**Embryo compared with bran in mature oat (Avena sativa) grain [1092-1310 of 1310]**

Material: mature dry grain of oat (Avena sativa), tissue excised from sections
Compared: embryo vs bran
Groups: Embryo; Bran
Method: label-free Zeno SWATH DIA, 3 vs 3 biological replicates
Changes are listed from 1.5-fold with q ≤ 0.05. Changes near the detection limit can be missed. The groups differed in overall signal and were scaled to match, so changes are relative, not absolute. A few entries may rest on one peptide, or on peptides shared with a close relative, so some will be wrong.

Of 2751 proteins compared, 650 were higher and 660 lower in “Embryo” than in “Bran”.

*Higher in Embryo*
gene	description	organism	factor	same_direction_in
DBB1	DNA damage-binding protein 1	Oryza sativa	1.6×	3/3
Os01g0197200	DEAD-box ATP-dependent RNA helicase 20	Oryza sativa	1.6×	3/3
CFIS2	Pre-mRNA cleavage factor Im 25 kDa subunit 2	Arabidopsis thaliana	1.6×	3/3
Os01g0270100	Cysteine proteinase inhibitor 12	Oryza sativa	1.6×	3/3
DAD1/DAD2	Dolichyl-diphosphooligosaccharide--protein glycosyltransferase subunit DAD1	Hordeum vulgare	1.6×	3/3
OSK1	Serine/threonine protein kinase OSK1	Oryza sativa	1.6×	3/3
ATP4	ATP synthase subunit delta', mitochondrial	Ipomoea batatas	1.6×	3/3
RHL	3'(2'),5'-bisphosphate nucleotidase	Oryza sativa	1.6×	3/3
HDA6	Histone deacetylase 6	Arabidopsis thaliana	1.6×	3/3
CBR2	NADH-cytochrome b5 reductase-like protein	Arabidopsis thaliana	1.6×	3/3
XRN3	5'-3' exoribonuclease 3	Arabidopsis thaliana	1.6×	3/3
DNJH	DnaJ protein homolog ANJ1	Atriplex nummularia	1.6×	3/3
SR30	Serine/arginine-rich splicing factor SR30	Arabidopsis thaliana	1.6×	3/3
S6PDH	NADP-dependent D-sorbitol-6-phosphate dehydrogenase	Malus domestica	1.6×	3/3
ATPA	ATP synthase subunit alpha, mitochondrial	Oryza sativa	1.6×	3/3
FKBP70	70 kDa peptidyl-prolyl isomerase	Triticum aestivum	1.6×	3/3
At2g33840	Tyrosine--tRNA ligase 1, cytoplasmic	Arabidopsis thaliana	1.6×	3/3
CYP19-4	Peptidyl-prolyl cis-trans isomerase CYP19-4	Arabidopsis thaliana	1.6×	3/3
GB210	Nuclear pore complex protein GP210	Arabidopsis thaliana	1.6×	3/3
Nemf	Ribosome quality control complex subunit NEMF	Mus musculus	1.6×	3/3
PRP31	U4/U6 small nuclear ribonucleoprotein Prp31 homolog	Arabidopsis thaliana	1.6×	3/3
AVESA.00001b.r3.6Ag0000490	uncharacterized		1.6×	3/3
OsI_35105	Pyruvate kinase 1, cytosolic	Oryza sativa	1.6×	3/3
AGO1B	Protein argonaute 1B	Oryza sativa	1.6×	3/3
At2g33490	Uncharacterized protein At2g33490	Arabidopsis thaliana	1.6×	3/3
tmem205	Transmembrane protein 205	Xenopus laevis	1.6×	3/3
Os05g0140800	Glucose and ribitol dehydrogenase homolog	Oryza sativa	1.6×	3/3
sti1	Heat shock protein sti1 homolog	Schizosaccharomyces pombe	1.6×	3/3
ydiU	Protein nucleotidyltransferase YdiU	Aromatoleum aromaticum	1.6×	3/3
NMCP1A	Nuclear matrix constituent protein 1a	Oryza sativa	1.6×	3/3
ptges2	Prostaglandin E synthase 2	Danio rerio	1.6×	3/3
ME1	NADP-dependent malic enzyme	Phaseolus vulgaris	1.6×	3/3
CYN	Cyanate hydratase	Zea mays	1.6×	3/3
CCT8	T-complex protein 1 subunit theta	Arabidopsis thaliana	1.6×	3/3
DIR20	Dirigent protein 20	Arabidopsis thaliana	1.6×	3/3
Os12g0624000	5-methyltetrahydropteroyltriglutamate--homocysteine methyltransferase 2	Oryza sativa	1.6×	3/3
KPYC	Pyruvate kinase, cytosolic isozyme	Glycine max	1.6×	3/3
NAA15	N-terminal acetyltransferase A complex auxiliary subunit NAA15	Arabidopsis thaliana	1.6×	3/3
AVESA.00001b.r3.4Dg0002441	uncharacterized		1.6×	3/3
nmd3	60S ribosomal export protein NMD3	Dictyostelium discoideum	1.6×	3/3
prorsd1p	Prolyl-tRNA synthetase associated domain-containing protein 1	Xenopus laevis	1.6×	3/3
MP3	Probable steroid-binding protein 3	Arabidopsis thaliana	1.6×	3/3
GRXS4	Monothiol glutaredoxin-S4, mitochondrial	Oryza sativa	1.6×	3/3
TOP1A	DNA topoisomerase 1 alpha	Arabidopsis thaliana	1.6×	3/3
BAG4	BAG family molecular chaperone regulator 4	Arabidopsis thaliana	1.6×	3/3
RH40	DEAD-box ATP-dependent RNA helicase 40	Arabidopsis thaliana	1.6×	3/3
DCAF1	DDB1- and CUL4-associated factor homolog 1	Arabidopsis thaliana	1.6×	3/3
HVA1	ABA-inducible protein PHV A1	Hordeum vulgare	1.6×	3/3
AVESA.00001b.r3.5Ag0001787	uncharacterized		1.6×	3/3
AVESA.00001b.r3.3Cg0000717	uncharacterized		1.6×	3/3
RER3	Protein RETICULATA-RELATED 3, chloroplastic	Arabidopsis thaliana	1.6×	3/3
PREP1	Presequence protease 1, chloroplastic/mitochondrial	Arabidopsis thaliana	1.6×	3/3
BTR1	Protein BTR1	Arabidopsis thaliana	1.6×	3/3
RER4	Protein RETICULATA-RELATED 4, chloroplastic	Arabidopsis thaliana	1.6×	3/3
At5g52840	Probable NADH dehydrogenase [ubiquinone] 1 alpha subcomplex subunit 5, mitochondrial	Arabidopsis thaliana	1.6×	3/3
At1g43190	Polypyrimidine tract-binding protein homolog 3	Arabidopsis thaliana	1.6×	3/3
ALA2	Alanine aminotransferase 2	Panicum miliaceum	1.6×	3/3
GOS2	Protein translation factor SUI1 homolog	Oryza sativa	1.5×	3/3
ND2	NADH-ubiquinone oxidoreductase chain 2	Arabidopsis thaliana	1.5×	3/3
EIF2D	Eukaryotic translation initiation factor 2D	Oryctolagus cuniculus	1.5×	3/3
Os01g0911100	DEAD-box ATP-dependent RNA helicase 30	Oryza sativa	1.5×	3/3
TCPE2	T-complex protein 1 subunit epsilon	Avena sativa	1.5×	3/3
AVESA.00001b.r3.1Ag0002335	uncharacterized		1.5×	3/3
At4g02580	NADH dehydrogenase [ubiquinone] flavoprotein 2, mitochondrial	Arabidopsis thaliana	1.5×	3/3
ITPK5	Inositol-tetrakisphosphate 1-kinase 5	Oryza sativa	1.5×	3/3
SUVH1	Histone-lysine N-methyltransferase, H3 lysine-9 specific SUVH1	Nicotiana tabacum	1.5×	3/3
GRC2	Glutathione reductase, cytosolic	Oryza sativa	1.5×	3/3
GF14A	14-3-3-like protein GF14-A	Oryza sativa	1.5×	3/3
At2g21870	Probable ATP synthase 24 kDa subunit, mitochondrial	Arabidopsis thaliana	1.5×	3/3
MIRO1	Mitochondrial Rho GTPase 1	Arabidopsis thaliana	1.5×	3/3
NRPB1	DNA-directed RNA polymerase II subunit RPB1	Arabidopsis thaliana	1.5×	3/3
TSN	Translin	Gallus gallus	1.5×	3/3
RER1B	Protein RER1B	Arabidopsis thaliana	1.5×	3/3
RPT1A	26S proteasome regulatory subunit 7A	Oryza sativa	1.5×	3/3
ADK2	Adenosine kinase 2	Arabidopsis thaliana	1.5×	3/3
CNX1	Molybdopterin biosynthesis protein CNX1	Arabidopsis thaliana	1.5×	3/3
MZM1	Mitochondrial zinc maintenance protein 1, mitochondrial	Phaeosphaeria nodorum	1.5×	3/3
AVESA.00001b.r3.1Ag0001503	uncharacterized		1.5×	3/3

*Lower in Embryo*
gene_name	name	organism	factor	same_direction_in
UAH	Ureidoglycolate hydrolase	Oryza sativa	1.8×	3/3
PEX7	Peroxisome biogenesis protein 7	Arabidopsis thaliana	1.8×	3/3
VPS33	Vacuolar protein-sorting-associated protein 33 homolog	Arabidopsis thaliana	1.8×	3/3
dfrA	Putative dihydroflavonol 4-reductase	Synechocystis sp.	1.8×	3/3
ASP1	Aspartate aminotransferase, mitochondrial	Arabidopsis thaliana	1.8×	3/3
At5g50170	C2 and GRAM domain-containing protein At5g50170	Arabidopsis thaliana	1.8×	3/3
NMT2	Phosphoethanolamine N-methyltransferase 2	Arabidopsis thaliana	1.8×	3/3
VPS29	Vacuolar protein sorting-associated protein 29	Arabidopsis thaliana	1.8×	3/3
At4g10320	Isoleucine--tRNA ligase, cytoplasmic	Arabidopsis thaliana	1.8×	3/3
Os01g0281400	Coatomer subunit beta-2	Oryza sativa	1.8×	3/3
ANN1	Annexin D1	Arabidopsis thaliana	1.8×	3/3
OsI_020954	Profilin LP04	Oryza sativa	1.8×	3/3
AVESA.00001b.r3.3Ag0000121	uncharacterized		1.8×	3/3
NFS2	Cysteine desulfurase 1, chloroplastic	Arabidopsis thaliana	1.8×	3/3
SYNC1	Asparagine--tRNA ligase, cytoplasmic 1	Arabidopsis thaliana	1.8×	3/3
Os04g0119400	Pyruvate dehydrogenase E1 component subunit alpha-3, chloroplastic	Oryza sativa	1.8×	3/3
CLKR27	3-oxoacyl-[acyl-carrier-protein] reductase, chloroplastic	Cuphea lanceolata	1.8×	3/3
PFP-ALPHA	Pyrophosphate--fructose 6-phosphate 1-phosphotransferase subunit alpha	Ricinus communis	1.8×	3/3
AHASS2	Acetolactate synthase small subunit 2, chloroplastic	Arabidopsis thaliana	1.8×	3/3
SEC23	Protein transport protein SEC23	Debaryomyces hansenii	1.8×	3/3
SYT5	Synaptotagmin-5	Arabidopsis thaliana	1.8×	3/3
At3g62120	Proline--tRNA ligase, cytoplasmic	Arabidopsis thaliana	1.8×	3/3
OsI_18219	E3 UFM1-protein ligase 1 homolog	Oryza sativa	1.7×	3/3
ADF2	Actin-depolymerizing factor 2	Oryza sativa	1.7×	3/3
AIG2LD	AIG2-like protein D	Arabidopsis thaliana	1.7×	3/3
Os02g0209100	Coatomer subunit beta'-2	Oryza sativa	1.7×	3/3
PUS7	Multisubstrate pseudouridine synthase 7	Saccharomyces cerevisiae	1.7×	3/3
APS2	ATP sulfurylase 2	Arabidopsis thaliana	1.7×	3/3
PH1	Pleckstrin homology domain-containing protein 1	Arabidopsis thaliana	1.7×	3/3
XIPI	Xylanase inhibitor protein 1	Triticum aestivum	1.7×	3/3
CSTLP2	CMP-sialic acid transporter 2	Oryza sativa	1.7×	3/3
SEC15B	Exocyst complex component SEC15B	Arabidopsis thaliana	1.7×	3/3
At1g60070	AP-1 complex subunit gamma-2	Arabidopsis thaliana	1.7×	3/3
APT1	Adenine phosphoribosyltransferase 1	Triticum aestivum	1.7×	3/3
AVESA.00001b.r3.7Dg0002595	uncharacterized		1.7×	3/3
TOL3	TOM1-like protein 3	Arabidopsis thaliana	1.7×	3/3
ACBP6	Acyl-CoA-binding domain-containing protein 6	Oryza sativa	1.7×	3/3
At1g67280	Probable lactoylglutathione lyase, chloroplastic	Arabidopsis thaliana	1.7×	3/3
ADF3	Actin-depolymerizing factor 3	Zea mays	1.7×	3/3
CLPB2	Chaperone protein ClpB2, chloroplastic	Oryza sativa	1.7×	3/3
PPA-AT	Bifunctional aspartate aminotransferase and glutamate/aspartate-prephenate aminotransferase	Petunia hybrida	1.7×	3/3
EMB3004	Bifunctional 3-dehydroquinate dehydratase/shikimate dehydrogenase, chloroplastic	Arabidopsis thaliana	1.7×	3/3
yrpB	Probable nitronate monooxygenase	Bacillus subtilis	1.7×	3/3
GPAT9	Glycerol-3-phosphate acyltransferase 9	Arabidopsis thaliana	1.7×	3/3
PRXIIE-2	Peroxiredoxin-2E-2, chloroplastic	Oryza sativa	1.7×	3/3
Os09g0127800	Coatomer subunit alpha-3	Oryza sativa	1.7×	3/3
ROC4	31 kDa ribonucleoprotein, chloroplastic	Nicotiana sylvestris	1.7×	3/3
VATP-P1	V-type proton ATPase 16 kDa proteolipid subunit	Avena sativa	1.7×	3/3
TH2	Bifunctional TH2 protein, mitochondrial	Arabidopsis thaliana	1.7×	3/3
Dml	2,3-dimethylmalate lyase	Eubacterium barkeri	1.7×	3/3
VAC14	Protein VAC14 homolog	Arabidopsis thaliana	1.7×	3/3
TPP8	Probable trehalose-phosphate phosphatase 8	Oryza sativa	1.7×	3/3
ptrB	Protease 2	Moraxella lacunata	1.7×	3/3
At1g29880	Glycine--tRNA ligase, mitochondrial 1	Arabidopsis thaliana	1.7×	3/3
AVESA.00001b.r3.4Ag0001449	uncharacterized		1.7×	3/3
BAS1	2-Cys peroxiredoxin BAS1, chloroplastic	Oryza sativa	1.7×	3/3
AVESA.00001b.r3.1Cg0001791	uncharacterized		1.7×	3/3
Os12g0616900	Pyruvate dehydrogenase E1 component subunit beta-3, chloroplastic	Oryza sativa	1.7×	3/3
hbdA	3-hydroxybutyryl-CoA dehydrogenase	Bradyrhizobium diazoefficiens	1.7×	3/3
At3g47520	Malate dehydrogenase, chloroplastic	Arabidopsis thaliana	1.7×	3/3
ORP3C	Oxysterol-binding protein-related protein 3C	Arabidopsis thaliana	1.7×	3/3
ALDH3I1	Aldehyde dehydrogenase family 3 member I1, chloroplastic	Arabidopsis thaliana	1.7×	3/3
MDAR3	Monodehydroascorbate reductase 3, cytosolic	Oryza sativa	1.7×	3/3
At1g74260	Probable phosphoribosylformylglycinamidine synthase, chloroplastic/mitochondrial	Arabidopsis thaliana	1.7×	3/3
BXL6	Probable beta-D-xylosidase 6	Arabidopsis thaliana	1.7×	3/3
CML13	Probable calcium-binding protein CML13	Oryza sativa	1.7×	3/3
IDI2	Methylthioribose-1-phosphate isomerase	Hordeum vulgare	1.7×	3/3
SEC13B	Protein transport protein SEC13 homolog B	Arabidopsis thaliana	1.7×	3/3
GF14B	14-3-3-like protein GF14-B	Oryza sativa	1.7×	3/3
CAND7	Protein CANDIDATE G-PROTEIN COUPLED RECEPTOR 7	Arabidopsis thaliana	1.7×	3/3
RABE1C	Ras-related protein RABE1c	Arabidopsis thaliana	1.7×	3/3
ASP5	Aspartate aminotransferase, chloroplastic	Arabidopsis thaliana	1.7×	3/3
PMM	Phosphomannomutase	Triticum aestivum	1.7×	3/3
GET3A	ATPase GET3A	Arabidopsis thaliana	1.7×	3/3
Os02g0794700	Leucine aminopeptidase 2, chloroplastic	Oryza sativa	1.6×	3/3
SNX1	Sorting nexin 1	Arabidopsis thaliana	1.6×	3/3
CYPRO4	Protein CYPRO4	Cynara cardunculus	1.6×	3/3
CPS1	Cysteine--tRNA ligase CPS1, chloroplastic/mitochondrial	Zea mays	1.6×	3/3
EGS1	Eugenol synthase 1	Petunia hybrida	1.6×	3/3
BRO1	Vacuolar-sorting protein BRO1	Arabidopsis thaliana	1.6×	3/3
WAV2	Alpha/beta hydrolase domain-containing protein WAV2	Arabidopsis thaliana	1.6×	3/3
TRXH	Thioredoxin H1	Oryza sativa	1.6×	3/3
GC6	Golgin candidate 6	Arabidopsis thaliana	1.6×	3/3
Os08g0398700	Aminopeptidase M1-B	Oryza sativa	1.6×	3/3
Os09g0533100	Pantothenate kinase 2	Oryza sativa	1.6×	3/3
GLX2-4	Probable hydroxyacylglutathione hydrolase 2, chloroplastic	Arabidopsis thaliana	1.6×	3/3
UGD4	UDP-glucose 6-dehydrogenase 4	Oryza sativa	1.6×	3/3
OTU2	OVARIAN TUMOR DOMAIN-containing deubiquitinating enzyme 2	Arabidopsis thaliana	1.6×	3/3
AVESA.00001b.r3.3Ag0001552	uncharacterized		1.6×	3/3
VSR1	Vacuolar-sorting receptor 1	Arabidopsis thaliana	1.6×	3/3
DBR	2-alkenal reductase (NADP(+)-dependent)	Nicotiana tabacum	1.6×	3/3
CPK12	Calcium-dependent protein kinase 12	Oryza sativa	1.6×	3/3
Ergic3	Endoplasmic reticulum-Golgi intermediate compartment protein 3	Mus musculus	1.6×	3/3
EYA	Protein phosphatase EYA	Arabidopsis thaliana	1.6×	3/3
Os06g0143900	Coatomer subunit beta'-1	Oryza sativa	1.6×	3/3
AP1M2	AP-1 complex subunit mu-2	Arabidopsis thaliana	1.6×	3/3
TKTC	Transketolase, chloroplastic	Zea mays	1.6×	3/3
AGO2	Protein argonaute 2	Oryza sativa	1.6×	3/3
RPL15	Large ribosomal subunit protein eL15	Petunia hybrida	1.6×	3/3
AVESA.00001b.r3.2Dg0002001	uncharacterized		1.6×	3/3
AVESA.00001b.r3.5Ag0002346	uncharacterized		1.6×	3/3
Os01g0969100	UDP-D-apiose/UDP-D-xylose synthase	Oryza sativa	1.6×	3/3
Tbc1d15	TBC1 domain family member 15	Mus musculus	1.6×	3/3
AAPC	Putative glucose-6-phosphate 1-epimerase	Cenchrus ciliaris	1.6×	3/3
ARF1	ADP-ribosylation factor 1	Arabidopsis thaliana	1.6×	3/3
SEC23	Protein transport protein SEC23		1.6×	3/3
RPI3	Probable ribose-5-phosphate isomerase 3, chloroplastic	Arabidopsis thaliana	1.6×	3/3
BCE2	Lipoamide acyltransferase component of branched-chain alpha-keto acid dehydrogenase complex, mitochondrial	Arabidopsis thaliana	1.6×	3/3
UBC11	Ubiquitin-conjugating enzyme E2 11	Arabidopsis thaliana	1.6×	3/3
TWN2	Valine--tRNA ligase, mitochondrial 1	Arabidopsis thaliana	1.6×	3/3
Os05g0108800	Cytochrome b5	Oryza sativa	1.6×	3/3
Os05g0573700	Ketol-acid reductoisomerase, chloroplastic	Oryza sativa	1.6×	3/3
At2g19790	AP-4 complex subunit sigma	Arabidopsis thaliana	1.6×	3/3
THIC2			1.6×	3/3
At1g06900	Nardilysin-like	Arabidopsis thaliana	1.6×	3/3
AVESA.00001b.r3.4Cg0000192	uncharacterized		1.6×	3/3
GDH1	Glutamate dehydrogenase 1, mitochondrial	Oryza sativa	1.6×	3/3
STL2P	SEC12-like protein 2	Arabidopsis thaliana	1.5×	3/3
At5g06830	CDK5RAP3 protein homolog	Arabidopsis thaliana	1.5×	3/3
SNX2A	Sorting nexin 2A	Arabidopsis thaliana	1.5×	3/3
DCI1	Delta(3,5)-Delta(2,4)-dienoyl-CoA isomerase, peroxisomal	Arabidopsis thaliana	1.5×	3/3
TIC40	Protein TIC 40, chloroplastic	Pisum sativum	1.5×	3/3
GF14E	14-3-3-like protein GF14-E	Oryza sativa	1.5×	3/3
ASP1	Aspartic proteinase Asp1	Oryza sativa	1.5×	3/3
AT9	Acyl transferase 9	Oryza sativa	1.5×	3/3
P23-1	Co-chaperone protein p23-1	Brassica napus	1.5×	3/3
ACX4	Acyl-coenzyme A oxidase 4, peroxisomal	Arabidopsis thaliana	1.5×	3/3
TE2	Acyl-coenzyme A thioesterase 2, chloroplastic	Humulus lupulus	1.5×	3/3
At3g04600	Tryptophan--tRNA ligase, cytoplasmic	Arabidopsis thaliana	1.5×	3/3
Os02g0506500	Ubiquitin-like modifier-activating enzyme 5	Oryza sativa	1.5×	3/3
Os06g0508700	Probable methionine--tRNA ligase	Oryza sativa	1.5×	3/3
rib5	Riboflavin synthase	Schizosaccharomyces pombe	1.5×	3/3
AGP-L	Glucose-1-phosphate adenylyltransferase large subunit, chloroplastic/amyloplastic	Triticum aestivum	1.5×	3/3
AVESA.00001b.r3.5Cg0000099	uncharacterized		1.5×	3/3
RBSK	Ribokinase	Arabidopsis thaliana	1.5×	3/3
PUR2	Phosphoribosylamine--glycine ligase, chloroplastic	Arabidopsis thaliana	1.5×	3/3
ACT3	Actin-3	Oryza sativa	1.5×	3/3
ITPK6	Inositol-tetrakisphosphate 1-kinase 6	Oryza sativa	1.5×	3/3
SSU1	3-isopropylmalate dehydratase small subunit 1	Arabidopsis thaliana	1.5×	3/3
fluG	Protein fluG	Emericella nidulans	1.5×	3/3
SKD1	Protein SUPPRESSOR OF K(+) TRANSPORT GROWTH DEFECT 1	Arabidopsis thaliana	1.5×	3/3